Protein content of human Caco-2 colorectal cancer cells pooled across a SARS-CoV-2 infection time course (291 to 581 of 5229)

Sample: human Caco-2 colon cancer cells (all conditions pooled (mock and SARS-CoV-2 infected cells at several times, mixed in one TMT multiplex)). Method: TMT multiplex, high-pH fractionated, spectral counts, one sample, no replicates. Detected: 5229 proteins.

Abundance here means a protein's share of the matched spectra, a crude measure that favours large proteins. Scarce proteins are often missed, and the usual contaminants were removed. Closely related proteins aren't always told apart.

291. LARS1 Leucine--tRNA ligase, cytoplasmic [0.06%]
292. PLIN3 Perilipin-3 [0.059%]
293. PSMC2 26S proteasome regulatory subunit 7 [0.059%]
294. NDRG1 Protein NDRG1 [0.059%]
295. VDAC2 Non-selective voltage-gated ion channel VDAC2 [0.059%]
296. AGR2 Anterior gradient protein 2 homolog [0.059%]
297. RNF213 E3 ubiquitin-protein ligase RNF213 [0.059%]
298. TPP2 Tripeptidyl-peptidase 2 [0.059%]
299. MYO18A Unconventional myosin-XVIIIa [0.059%]
300. ITPR3 Inositol 1,4,5-trisphosphate-gated calcium channel ITPR3 [0.059%]
301. RPSA Small ribosomal subunit protein uS2 [0.058%]
302. NUP93 Nuclear pore complex protein Nup93 [0.058%]
303. PPA1 Inorganic pyrophosphatase [0.058%]
304. DDX1 ATP-dependent RNA helicase DDX1 [0.058%]
305. VARS1 Valine--tRNA ligase [0.058%]
306. PSMD3 26S proteasome non-ATPase regulatory subunit 3 [0.058%]
307. GSS Glutathione synthetase [0.058%]
308. SRSF1 Serine/arginine-rich splicing factor 1 [0.058%]
309. MVP Major vault protein [0.058%]
310. DNM2 Dynamin-2 [0.058%]
311. SEPTIN9 Septin-9 [0.058%]
312. MTTP Microsomal triglyceride transfer protein large subunit [0.058%]
313. SF3B2 Splicing factor 3B subunit 2 [0.058%]
314. ARPC2 Actin-related protein 2/3 complex subunit 2 [0.058%]
315. DDX46 Probable ATP-dependent RNA helicase DDX46 [0.058%]
316. TRAP1 Heat shock protein 75 kDa, mitochondrial [0.058%]
317. RPLP0 Large ribosomal subunit protein uL10 [0.058%]
318. POR NADPH--cytochrome P450 reductase [0.058%]
319. DLD Dihydrolipoyl dehydrogenase, mitochondrial [0.058%]
320. BCAP31 B-cell receptor-associated protein 31 [0.058%]
321. NUDC Nuclear migration protein nudC [0.058%]
322. PFKL ATP-dependent 6-phosphofructokinase, liver type [0.057%]
323. NNT NAD(P) transhydrogenase, mitochondrial [0.057%]
324. TALDO1 Transaldolase [0.057%]
325. RDX Radixin [0.057%]
326. CAPZB F-actin-capping protein subunit beta [0.056%]
327. MSN Moesin [0.056%]
328. PHB2 Prohibitin-2 [0.055%]
329. RPL6 Large ribosomal subunit protein eL6 [0.055%]
330. SDHA Succinate dehydrogenase [ubiquinone] flavoprotein subunit, mitochondrial [0.055%]
331. COPG1 Coatomer subunit gamma-1 [0.055%]
332. G6PD Glucose-6-phosphate 1-dehydrogenase [0.055%]
333. ACTR3 Actin-related protein 3 [0.055%]
334. MYO1D Unconventional myosin-Id [0.055%]
335. AFG3L2 Mitochondrial inner membrane m-AAA protease component AFG3L2 [0.055%]
336. EPB41L2 Band 4.1-like protein 2 [0.055%]
337. VAPA Vesicle-associated membrane protein-associated protein A [0.055%]
338. CHD4 Chromodomain-helicase-DNA-binding protein 4 [0.055%]
339. ATP6V1A V-type proton ATPase catalytic subunit A [0.054%]
340. RARS1 Arginine--tRNA ligase, cytoplasmic [0.054%]
341. DPP3 Dipeptidyl peptidase 3 [0.054%]
342. STAT1 Signal transducer and activator of transcription 1-alpha/beta [0.054%]
343. HNRNPD Heterogeneous nuclear ribonucleoprotein D0 [0.054%]
344. MDH1 Malate dehydrogenase, cytoplasmic [0.054%]
345. ATAD3A ATPase family AAA domain-containing protein 3A [0.054%]
346. NAMPT Nicotinamide phosphoribosyltransferase [0.054%]
347. DDAH1 N(G),N(G)-dimethylarginine dimethylaminohydrolase 1 [0.054%]
348. EHD1 EH domain-containing protein 1 [0.054%]
349. ETFB Electron transfer flavoprotein subunit beta [0.053%]
350. LMNB2 Lamin-B2 [0.053%]
351. DDX39B Spliceosome RNA helicase DDX39B [0.053%]
352. ALDH7A1 Alpha-aminoadipic semialdehyde dehydrogenase [0.053%]
353. PNP Purine nucleoside phosphorylase [0.053%]
354. MYO7B Unconventional myosin-VIIb [0.052%]
355. IMPDH2 Inosine-5'-monophosphate dehydrogenase 2 [0.052%]
356. RPS19 Small ribosomal subunit protein eS19 [0.052%]
357. PARK7 Parkinson disease protein 7 [0.052%]
358. HSPH1 Heat shock protein 105 kDa [0.052%]
359. NSUN2 RNA cytosine C(5)-methyltransferase NSUN2 [0.052%]
360. EIF3CL Eukaryotic translation initiation factor 3 subunit C-like protein [0.052%]
361. ACO1 Cytoplasmic aconitate hydratase [0.052%]
362. LRBA Lipopolysaccharide-responsive and beige-like anchor protein [0.052%]
363. PSMC3 26S proteasome regulatory subunit 6A [0.052%]
364. CAPN1 Calpain-1 catalytic subunit [0.052%]
365. EML4 Echinoderm microtubule-associated protein-like 4 [0.052%]
366. MACROH2A1 Core histone macro-H2A.1 [0.052%]
367. SMCHD1 Structural maintenance of chromosomes flexible hinge domain-containing protein 1 [0.052%]
368. IARS2 Isoleucine--tRNA ligase, mitochondrial [0.052%]
369. SUB1 Activated RNA polymerase II transcriptional coactivator p15 [0.052%]
370. CALU Calumenin [0.052%]
371. SHMT2 Serine hydroxymethyltransferase, mitochondrial [0.052%]
372. FUBP1 Far upstream element-binding protein 1 [0.052%]
373. PSMD11 26S proteasome non-ATPase regulatory subunit 11 [0.052%]
374. PSME1 Proteasome activator complex subunit 1 [0.052%]
375. ANXA1 Annexin A1 [0.052%]
376. GOLGA4 Golgin subfamily A member 4 [0.052%]
377. BZW1 eIF5-mimic protein 2 [0.052%]
378. SEC23A Protein transport protein Sec23A [0.051%]
379. PFKP ATP-dependent 6-phosphofructokinase, platelet type [0.051%]
380. EIF3B Eukaryotic translation initiation factor 3 subunit B [0.051%]
381. FARSB Phenylalanine--tRNA ligase beta subunit [0.051%]
382. ARF1 ADP-ribosylation factor 1 [0.051%]
383. GARS1 Glycine--tRNA ligase [0.051%]
384. RRM1 Ribonucleoside-diphosphate reductase large subunit [0.051%]
385. SMC2 Structural maintenance of chromosomes protein 2 [0.051%]
386. PGM1 Phosphoglucomutase-1 [0.051%]
387. ACAT1 Acetyl-CoA acetyltransferase, mitochondrial [0.051%]
388. UQCRC2 Cytochrome b-c1 complex subunit 2, mitochondrial [0.051%]
389. PCK2 Phosphoenolpyruvate carboxykinase [GTP], mitochondrial [0.051%]
390. SYNCRIP Heterogeneous nuclear ribonucleoprotein Q [0.05%]
391. PAICS Bifunctional phosphoribosylaminoimidazole carboxylase/phosphoribosylaminoimidazole succinocarboxamide synthetase [0.05%]
392. UPF1 Regulator of nonsense transcripts 1 [0.05%]
393. PGM2 Phosphopentomutase [0.05%]
394. IGF2R Cation-independent mannose-6-phosphate receptor [0.05%]
395. MCM5 DNA replication licensing factor MCM5 [0.05%]
396. CAST Calpastatin [0.05%]
397. RPS10 Small ribosomal subunit protein eS10 [0.05%]
398. ECHS1 Enoyl-CoA hydratase, mitochondrial [0.05%]
399. ALDH2 Aldehyde dehydrogenase, mitochondrial [0.05%]
400. FH Fumarate hydratase, mitochondrial [0.05%]
401. SCP2 Sterol carrier protein 2 [0.05%]
402. PTBP1 Polypyrimidine tract-binding protein 1 [0.05%]
403. CSDE1 Cold shock domain-containing protein E1 [0.05%]
404. CTSD Cathepsin D [0.05%]
405. MCM4 DNA replication licensing factor MCM4 [0.05%]
406. SRRM2 Serine/arginine repetitive matrix protein 2 [0.05%]
407. EIF4G2 Eukaryotic translation initiation factor 4 gamma 2 [0.049%]
408. USO1 General vesicular transport factor p115 [0.049%]
409. GALNT2 Polypeptide N-acetylgalactosaminyltransferase 2 [0.049%]
410. PGD 6-phosphogluconate dehydrogenase, decarboxylating [0.049%]
411. LASP1 LIM and SH3 domain protein 1 [0.049%]
412. SF3A1 Splicing factor 3A subunit 1 [0.049%]
413. RTCB RNA-splicing ligase RtcB homolog [0.049%]
414. ARCN1 Coatomer subunit delta [0.049%]
415. NUP98 Nuclear pore complex protein Nup98-Nup96 [0.049%]
416. AGL Glycogen debranching enzyme [0.049%]
417. THRAP3 Thyroid hormone receptor-associated protein 3 [0.049%]
418. RPL7 Large ribosomal subunit protein uL30 [0.048%]
419. GSTO1 Glutathione S-transferase omega-1 [0.048%]
420. HMGB1 High mobility group protein B1 [0.048%]
421. PHGDH D-3-phosphoglycerate dehydrogenase [0.048%]
422. PNPT1 Polyribonucleotide nucleotidyltransferase 1, mitochondrial [0.048%]
423. OLA1 Obg-like ATPase 1 [0.048%]
424. NAA15 N-alpha-acetyltransferase 15, NatA auxiliary subunit [0.048%]
425. HNRNPF Heterogeneous nuclear ribonucleoprotein F [0.048%]
426. CDH1 Cadherin-1 [0.048%]
427. ETFA Electron transfer flavoprotein subunit alpha, mitochondrial [0.048%]
428. DPYSL2 Dihydropyrimidinase-related protein 2 [0.048%]
429. EIF4B Eukaryotic translation initiation factor 4B [0.048%]
430. PDHA1 Pyruvate dehydrogenase E1 component subunit alpha, somatic form, mitochondrial [0.048%]
431. IGF2BP3 Insulin-like growth factor 2 mRNA-binding protein 3 [0.047%]
432. LMAN1 Protein ERGIC-53 [0.047%]
433. RUVBL2 RuvB-like 2 [0.047%]
434. CS Citrate synthase, mitochondrial [0.047%]
435. USP5 Ubiquitin carboxyl-terminal hydrolase 5 [0.047%]
436. PSMA1 Proteasome subunit alpha type-1 [0.047%]
437. CTNNB1 Catenin beta-1 [0.047%]
438. PRPF6 Pre-mRNA-processing factor 6 [0.047%]
439. LRPAP1 Alpha-2-macroglobulin receptor-associated protein [0.047%]
440. PC Pyruvate carboxylase, mitochondrial [0.047%]
441. CDH17 Cadherin-17 [0.047%]
442. GSN Gelsolin [0.047%]
443. STRAP Serine-threonine kinase receptor-associated protein [0.047%]
444. RPS9 Small ribosomal subunit protein uS4 [0.047%]
445. YWHAB 14-3-3 protein beta/alpha [0.047%]
446. PKP2 Plakophilin-2 [0.047%]
447. SMC4 Structural maintenance of chromosomes protein 4 [0.047%]
448. TOP2A DNA topoisomerase 2-alpha [0.047%]
449. LONP1 Lon protease homolog, mitochondrial [0.047%]
450. TOMM70 Mitochondrial import receptor subunit TOM70 [0.046%]
451. PHB1 Prohibitin 1 [0.046%]
452. PDLIM5 PDZ and LIM domain protein 5 [0.046%]
453. PDCD11 Protein RRP5 homolog [0.046%]
454. EPS8L2 Epidermal growth factor receptor kinase substrate 8-like protein 2 [0.046%]
455. EIF3J Eukaryotic translation initiation factor 3 subunit J [0.046%]
456. GLS Glutaminase kidney isoform, mitochondrial [0.046%]
457. GMPS GMP synthase [glutamine-hydrolyzing] [0.046%]
458. CAT Catalase [0.046%]
459. PRDX2 Peroxiredoxin-2 [0.045%]
460. AK2 Adenylate kinase 2, mitochondrial [0.045%]
461. ASL Argininosuccinate lyase [0.045%]
462. SNX2 Sorting nexin-2 [0.045%]
463. RPS16 Small ribosomal subunit protein uS9 [0.045%]
464. PDS5A Sister chromatid cohesion protein PDS5 homolog A [0.044%]
465. RPL10A Large ribosomal subunit protein uL1 [0.044%]
466. SEC31A Protein transport protein Sec31A [0.044%]
467. SRRT Serrate RNA effector molecule homolog [0.044%]
468. SCIN Scinderin [0.044%]
469. RPS6 Small ribosomal subunit protein eS6 [0.044%]
470. PSMC1 26S proteasome regulatory subunit 4 [0.044%]
471. RPL13A Large ribosomal subunit protein uL13 [0.044%]
472. DDX5 Probable ATP-dependent RNA helicase DDX5 [0.044%]
473. H1-5 Histone H1.5 [0.044%]
474. NOLC1 Nucleolar and coiled-body phosphoprotein 1 [0.044%]
475. PSMC5 26S proteasome regulatory subunit 8 [0.044%]
476. PAK2 Serine/threonine-protein kinase PAK 2 [0.044%]
477. SMARCA5 SWI/SNF-related matrix-associated actin-dependent regulator of chromatin subfamily A member 5 [0.044%]
478. SAFB Scaffold attachment factor B1 [0.044%]
479. PDHB Pyruvate dehydrogenase E1 component subunit beta, mitochondrial [0.044%]
480. ARFGEF2 Brefeldin A-inhibited guanine nucleotide-exchange protein 2 [0.044%]
481. USP9X Ubiquitin carboxyl-terminal hydrolase 9X [0.044%]
482. GSPT1 Eukaryotic peptide chain release factor GTP-binding subunit ERF3A [0.044%]
483. LARP1 La-related protein 1 [0.044%]
484. RPS8 Small ribosomal subunit protein eS8 [0.044%]
485. MYL6 Myosin light polypeptide 6 [0.044%]
486. TMPO Lamina-associated polypeptide 2, isoform alpha [0.044%]
487. PREP Prolyl endopeptidase [0.044%]
488. TPM1 Tropomyosin alpha-1 chain [0.044%]
489. ABCF1 ATP-binding cassette sub-family F member 1 [0.044%]
490. P4HA1 Prolyl 4-hydroxylase subunit alpha-1 [0.044%]
491. SEPTIN7 Septin-7 [0.044%]
492. HMGCS1 Hydroxymethylglutaryl-CoA synthase, cytoplasmic [0.044%]
493. HDGF Hepatoma-derived growth factor [0.044%]
494. GSTK1 Glutathione S-transferase kappa 1 [0.044%]
495. UBA6 Ubiquitin-like modifier-activating enzyme 6 [0.044%]
496. EEF1B2 Elongation factor 1-beta [0.044%]
497. CALM1 Calmodulin-1 [0.043%]
498. PSMA7 Proteasome subunit alpha type-7 [0.043%]
499. OAT Ornithine aminotransferase, mitochondrial [0.043%]
500. HARS1 Histidine--tRNA ligase, cytoplasmic [0.043%]
501. PSMA5 Proteasome subunit alpha type-5 [0.043%]
502. PFKM ATP-dependent 6-phosphofructokinase, muscle type [0.043%]
503. ERP29 Endoplasmic reticulum resident protein 29 [0.043%]
504. ME1 NADP-dependent malic enzyme [0.043%]
505. SEPTIN2 Septin-2 [0.043%]
506. FARSA Phenylalanine--tRNA ligase alpha subunit [0.042%]
507. OGDH 2-oxoglutarate dehydrogenase complex component E1 [0.042%]
508. VPS26A Vacuolar protein sorting-associated protein 26A [0.042%]
509. RPL17 Large ribosomal subunit protein uL22 [0.042%]
510. UGT1A6 UDP-glucuronosyltransferase 1A6 [0.042%]
511. SQOR Sulfide:quinone oxidoreductase, mitochondrial [0.042%]
512. APEH Acylamino-acid-releasing enzyme [0.042%]
513. UQCRC1 Cytochrome b-c1 complex subunit 1, mitochondrial [0.042%]
514. MARS1 Methionine--tRNA ligase, cytoplasmic [0.042%]
515. PDZK1 Na(+)/H(+) exchange regulatory cofactor NHE-RF3 [0.042%]
516. CYB5R3 NADH-cytochrome b5 reductase 3 [0.042%]
517. SNX5 Sorting nexin-5 [0.042%]
518. PACSIN2 Protein kinase C and casein kinase substrate in neurons protein 2 [0.042%]
519. DCTN1 Dynactin subunit 1 [0.042%]
520. RAB11A Ras-related protein Rab-11A [0.042%]
521. MCM7 DNA replication licensing factor MCM7 [0.042%]
522. PUF60 Poly(U)-binding-splicing factor PUF60 [0.042%]
523. NOP56 Nucleolar protein 56 [0.041%]
524. SRSF2 Serine/arginine-rich splicing factor 2 [0.041%]
525. LAD1 Ladinin-1 [0.041%]
526. TGM2 Protein-glutamine gamma-glutamyltransferase 2 [0.041%]
527. NOP58 Nucleolar protein 58 [0.041%]
528. UBA2 SUMO-activating enzyme subunit 2 [0.041%]
529. RPS11 Small ribosomal subunit protein uS17 [0.041%]
530. NSF Vesicle-fusing ATPase [0.041%]
531. SET Protein SET [0.041%]
532. ITGB1 Integrin beta-1 [0.041%]
533. CLIP1 CAP-Gly domain-containing linker protein 1 [0.041%]
534. KIF13B Kinesin-like protein KIF13B [0.041%]
535. PCNA Proliferating cell nuclear antigen [0.041%]
536. EIF2S1 Eukaryotic translation initiation factor 2 subunit 1 [0.041%]
537. RPL8 Large ribosomal subunit protein uL2 [0.041%]
538. SERPINB1 Leukocyte elastase inhibitor [0.041%]
539. ANXA11 Annexin A11 [0.041%]
540. DDX19A ATP-dependent RNA helicase DDX19A [0.041%]
541. RPN2 Dolichyl-diphosphooligosaccharide--protein glycosyltransferase subunit 2 [0.041%]
542. RPL7A Large ribosomal subunit protein eL8 [0.041%]
543. PSMD13 26S proteasome non-ATPase regulatory subunit 13 [0.041%]
544. RPS6KA3 Ribosomal protein S6 kinase alpha-3 [0.041%]
545. ADAR Double-stranded RNA-specific adenosine deaminase [0.041%]
546. LETM1 Mitochondrial proton/calcium exchanger protein [0.041%]
547. LTA4H Leukotriene A-4 hydrolase [0.041%]
548. GSR Glutathione reductase, mitochondrial [0.04%]
549. RPLP2 Large ribosomal subunit protein P2 [0.04%]
550. TPD52L2 Tumor protein D54 [0.04%]
551. RHOA Transforming protein RhoA [0.04%]
552. LRRC59 Leucine-rich repeat-containing protein 59 [0.04%]
553. HSPA4L Heat shock 70 kDa protein 4L [0.04%]
554. DBNL Drebrin-like protein [0.04%]
555. PSMD12 26S proteasome non-ATPase regulatory subunit 12 [0.04%]
556. AHSA1 Activator of 90 kDa heat shock protein ATPase homolog 1 [0.04%]
557. AKR1A1 Aldo-keto reductase family 1 member A1 [0.04%]
558. RPL13 Large ribosomal subunit protein eL13 [0.04%]
559. EIF2S3 Eukaryotic translation initiation factor 2 subunit 3 [0.04%]
560. ACTR2 Actin-related protein 2 [0.04%]
561. RAB7A Ras-related protein Rab-7a [0.04%]
562. PSMD6 26S proteasome non-ATPase regulatory subunit 6 [0.04%]
563. HP1BP3 Heterochromatin protein 1-binding protein 3 [0.04%]
564. RANGAP1 Ran GTPase-activating protein 1 [0.04%]
565. FSCN1 Fascin [0.04%]
566. PCYOX1 Prenylcysteine oxidase 1 [0.04%]
567. KIAA1217 Sickle tail protein homolog [0.04%]
568. G3BP1 Ras GTPase-activating protein-binding protein 1 [0.039%]
569. PSMC6 26S proteasome regulatory subunit 10B [0.039%]
570. CALD1 Caldesmon [0.039%]
571. HNRNPH3 Heterogeneous nuclear ribonucleoprotein H3 [0.039%]
572. SSRP1 FACT complex subunit SSRP1 [0.039%]
573. GLRX3 Glutaredoxin-3 [0.039%]
574. TECR Very-long-chain enoyl-CoA reductase [0.039%]
575. DDX18 ATP-dependent RNA helicase DDX18 [0.039%]
576. AP2A1 AP-2 complex subunit alpha-1 [0.039%]
577. EPB41L1 Band 4.1-like protein 1 [0.039%]
578. IDE Insulin-degrading enzyme [0.039%]
579. ILF2 Interleukin enhancer-binding factor 2 [0.038%]
580. RPL24 Large ribosomal subunit protein eL24 [0.038%]
581. HSPB1 Heat shock protein beta-1 [0.038%]